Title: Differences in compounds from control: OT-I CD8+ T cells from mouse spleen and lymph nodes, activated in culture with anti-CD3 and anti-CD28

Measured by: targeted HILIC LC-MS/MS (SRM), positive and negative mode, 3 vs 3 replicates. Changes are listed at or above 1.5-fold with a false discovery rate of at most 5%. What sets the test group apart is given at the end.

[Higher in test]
- Fructose 1,6-bisphosphate	14×, 3/3 agree
- Dihydroxyacetone phosphate	8.3×, 3/3 agree
- Glyceraldehyde 3-phosphate	4.9×, 3/3 agree
- Glycerol 3-phosphate	4.6×, 3/3 agree
- Fructose 6-phosphate	4.1×, 3/3 agree
- Sedoheptulose 1,7-bisphosphate	3.5×, 3/3 agree
- Hexose phosphate	3.2×, 3/3 agree
- Aspartic acid	2.7×, 3/3 agree
- Homocysteine	2.5×, 3/3 agree
- Octulose phosphate	2.3×, 3/3 agree
- NADP+	2.2×, 3/3 agree
- 5'-Methylthioadenosine	1.7×, 3/3 agree
- Adenine	1.5×, 3/3 agree

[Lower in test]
- Hypoxanthine	18×, 3/3 agree
- Methylnicotinamide	4.5×, 3/3 agree
- Uridine	3.3×, 3/3 agree
- Cytidine	3.1×, 3/3 agree
- N-Acetylputrescine	2×, 3/3 agree
- Deoxyinosine	1.9×, 3/3 agree
- Cytosine	1.8×, 3/3 agree
- Glutathione	1.7×, 3/3 agree
- N-Acetylglucosamine	1.6×, 3/3 agree
- Argininosuccinic acid	1.6×, 3/3 agree
- Itaconic acid	1.6×, 3/3 agree
- CDP-choline	1.6×, 3/3 agree
- 2-Hydroxyglutaric acid	1.5×, 3/3 agree
- Glutamic acid	1.5×, 3/3 agree

What differed: GOT1 knockout vs wild type, activated for 24 h. GOT1 is the cytosolic aspartate aminotransferase, which interconverts aspartate and 2-oxoglutarate with oxaloacetate and glutamate. It is part of the malate-aspartate shuttle that moves reducing equivalents from the cytosol into mitochondria and helps regenerate cytosolic NAD+. OT-I CD8+ T cells from mice with a T cell-specific GOT1 deletion, or from wild-type mice, were activated for 24 hours with anti-CD3 and anti-CD28 and profiled by targeted LC-MS/MS.

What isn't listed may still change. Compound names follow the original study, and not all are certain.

Glycolytic intermediates upstream of the NAD+-dependent GAPDH step rise most strongly, with fructose 1,6-bisphosphate, dihydroxyacetone phosphate and glyceraldehyde 3-phosphate all up several-fold, along with glycerol 3-phosphate, which is made from dihydroxyacetone phosphate. This fits impaired cytosolic NAD+ regeneration when the shuttle is broken. Aspartate, the GOT1 substrate, is higher and glutamate lower in knockout cells, as expected from losing the transamination.